**TG 18:0_18:1_20:1**

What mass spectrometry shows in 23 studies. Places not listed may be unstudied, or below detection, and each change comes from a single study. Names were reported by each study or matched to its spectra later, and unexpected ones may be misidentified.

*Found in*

• liver (Mus musculus)	3 studies
• basal ganglia (Mus musculus)	2 studies
• cerebellum (Mus musculus)	2 studies
• cerebral cortex (Mus musculus)	2 studies
• hippocampus (Mus musculus)	2 studies
• hypothalamus (Mus musculus)	2 studies
• medulla (Mus musculus)	2 studies
• midbrain (Mus musculus)	2 studies
• olfactory bulb (Mus musculus)	2 studies
• pons (Mus musculus)	2 studies
• thalamus (Mus musculus)	2 studies
• right ventricle (Ovis aries)	2 studies
• aerial parts (Arabidopsis thaliana)	1 study
• head (Drosophila melanogaster)	1 study
• HEK293 cells (Homo sapiens)	1 study
• dedifferentiated liposarcoma cells (Homo sapiens)	1 study
• superior frontal grey matter (Homo sapiens)	1 study
• superior frontal white matter (Homo sapiens)	1 study
• superior parietal grey matter (Homo sapiens)	1 study
• superior parietal white matter (Homo sapiens)	1 study
• HCT116 spheroids (Homo sapiens)	1 study
• HT-29 spheroids (Homo sapiens)	1 study
• U2OS cells (Homo sapiens)	1 study
• MIA PaCa-2 cells (Homo sapiens)	1 study
• PANC-1 cells (Homo sapiens)	1 study
• white adipose tissue (Homo sapiens)	1 study
• adrenal gland (Mus musculus)	1 study
• brown adipose tissue (Mus musculus)	1 study
• kidney (Mus musculus)	1 study
• skeletal muscle (Mus musculus)	1 study
• small intestine (Mus musculus)	1 study
• testis (Mus musculus)	1 study
• white adipose tissue (Mus musculus)	1 study
• blood serum (Mus musculus)	1 study
• adipose tissue (Mus musculus)	1 study
• blood plasma (Mus musculus)	1 study
• inguinal adipose tissue (Mus musculus)	1 study
• perigonadal adipose tissue (Mus musculus)	1 study
• CD8+ T cells (Mus musculus)	1 study
• mPDAC1 cells (Mus musculus)	1 study
• pancreatic cancer cells (Mus musculus)	1 study
• perigonadal white adipose tissue (Mus musculus)	1 study
• brain (Mus musculus)	1 study
• blood plasma (Rattus norvegicus)	1 study

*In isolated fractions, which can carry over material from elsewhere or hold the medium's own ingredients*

• heart, mitochondria (Mus musculus)	1 study
• skeletal muscle, mitochondria (Mus musculus)	1 study

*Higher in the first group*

• phosphoethanolamine (3 days) vs control medium, in activated OT-I CD8+ T cells from mice expanded in culture: 1.7x (n=5)
• phosphoethanolamine (5 days) vs control medium, in activated OT-I CD8+ T cells from mice expanded in culture: 2.1x (n=5)
• dimerizer (24 h) vs untreated, in human U2OS osteosarcoma cells expressing Dmr-PERK: 2.3x (n=3)

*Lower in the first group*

• pansteatitis-affected vs healthy, in males, in plasma of wild male Mozambique tilapia: 2.1x (n=13)
• Fads2 knockout vs wild type, in liver of 8-10 week old male C57BL/6J mice: 3.6x (n=3)
• lipid-depleted vs lipid-replete serum, in TIFM, in KrasG12D; Trp53-null mouse pancreatic ductal adenocarcinoma cells (mPDAC1) cultured in TIFM: 2.7x (n=3)
• arginine supplementation (1.149 mM) vs none, in TIFM with lipid-replete serum, in KrasG12D; Trp53-null mouse pancreatic ductal adenocarcinoma cells (mPDAC1) cultured in TIFM supplemented with 1.149 mM arginine vs KrasG12D; Trp53-null mouse pancreatic ductal adenocarcinoma cells (mPDAC1) cultured in TIFM: 2.2x (n=3)